## Plastid lipid-associated protein/fibrillin conserved domain-containing protein (CHLRE_07g325736v5) in Chlamydomonas reinhardtii

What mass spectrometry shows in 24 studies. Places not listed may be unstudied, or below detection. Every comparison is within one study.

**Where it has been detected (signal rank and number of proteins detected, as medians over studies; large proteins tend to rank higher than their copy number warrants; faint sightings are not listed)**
• cultured cells — #240 of 2600 (19 studies, middle half 120 to 310)

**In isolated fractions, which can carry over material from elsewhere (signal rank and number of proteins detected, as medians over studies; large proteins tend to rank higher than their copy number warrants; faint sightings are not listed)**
• cultured cells, thylakoids — #110 of 2200 (1 study)
• cultured cells, membranes — #150 of 1800 (1 study)
• cultured cells, thylakoid membranes — #140 of 1300 (1 study)
• cultured cells, nucleus — #130 of 460 (1 study)
• thylakoids, BN-PAGE gel region — #190 of 820 (1 study)

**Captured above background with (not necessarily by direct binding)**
• streptavidin pull-downs of biotinylated proteins from Chlamydomonas reinhardtii UVM4 cells; VIPP1-TurboID pull-down vs mCherry-TurboID, ambient conditions: 2.6x (n=3)
• streptavidin pull-downs of biotinylated proteins from Chlamydomonas reinhardtii UVM4 cells; VIPP2-TurboID pull-down vs mCherry-TurboID, ambient conditions: 3.1x (n=3)
• streptavidin pull-downs of biotinylated proteins from Chlamydomonas reinhardtii UVM4 cells; VIPP1-TurboID pull-down vs mCherry-TurboID, both after 2 mM H2O2 for 4 h: 2.4x (n=3)
• streptavidin pull-downs of biotinylated proteins from Chlamydomonas reinhardtii UVM4 cells; VIPP2-TurboID pull-down vs mCherry-TurboID, both after 2 mM H2O2 for 4 h: 2.8x (n=3); this study has 5 more such comparisons

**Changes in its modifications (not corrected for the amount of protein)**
• S337 phosphorylation (CHLRE_07g325736v5): Chlamydomonas reinhardtii cells grown photoautotrophically in TP medium (strains CC-124, CC-125 and CC-4375 IFT46::YFP); high light for 24 h vs normal light: 1.9x lower (n=12)
• T296 phosphorylation (CHLRE_07g325736v5): Chlamydomonas reinhardtii cells; PetD ΔN vs wild type: 4.5x lower (n=4)